Title: Sterile alpha motif domain-containing protein 12 (SAMD12) in Mus musculus

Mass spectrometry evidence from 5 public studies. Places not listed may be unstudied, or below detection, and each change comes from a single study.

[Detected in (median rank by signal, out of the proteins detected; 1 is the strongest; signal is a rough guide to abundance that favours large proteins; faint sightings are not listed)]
* mammary tumor cells  no. 1900 of 2700 (1 study)
* brain  no. 6400 of 9400 (1 study)

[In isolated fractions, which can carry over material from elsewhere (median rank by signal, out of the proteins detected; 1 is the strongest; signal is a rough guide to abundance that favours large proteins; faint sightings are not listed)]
* brain microvessels, microvascular fragments  no. 1300 of 9100 (1 study)

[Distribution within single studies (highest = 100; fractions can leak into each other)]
* olfactory bulb 100, frontal cortex 97, hippocampus 85, septum 58, down to tectum 46

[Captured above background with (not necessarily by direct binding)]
* APEX2-CDK3 proximity labeling vs control AAV [biotin-phenol proximity-labeled streptavidin pull-downs from AAV-infected primary mouse cortical neurons]: quantified only in APEX2-CDK3 (n=3)

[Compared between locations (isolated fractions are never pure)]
* cerebellum vs frontal cortex [Mus musculus]: 1.5× lower (n=8)